Title: Rattus norvegicus Mtf2 (Metal-response element-binding transcription factor 2)

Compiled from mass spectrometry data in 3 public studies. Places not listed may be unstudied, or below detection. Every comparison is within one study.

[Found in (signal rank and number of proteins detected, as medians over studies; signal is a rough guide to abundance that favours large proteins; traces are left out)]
  heart primordium [rank 1600 of 7200 (1 study)]
  R28 cells [rank 1600 of 4200 (1 study)]
  primitive heart tube [rank 2900 of 7100 (1 study)]
  INS-1E cells [rank 6300 of 10000 (1 study)]

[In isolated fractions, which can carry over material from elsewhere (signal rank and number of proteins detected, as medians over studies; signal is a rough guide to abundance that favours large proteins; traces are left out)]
  INS-1E cells, nucleus [rank 1600 of 9300 (1 study)]

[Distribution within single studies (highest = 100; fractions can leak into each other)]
  fractions of INS-1E cells: nucleus 100, whole 7, membranes 6

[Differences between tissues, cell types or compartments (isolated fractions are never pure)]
  nucleus vs total lysate [Rattus norvegicus INS-1E cells]: 14-fold higher (n=3)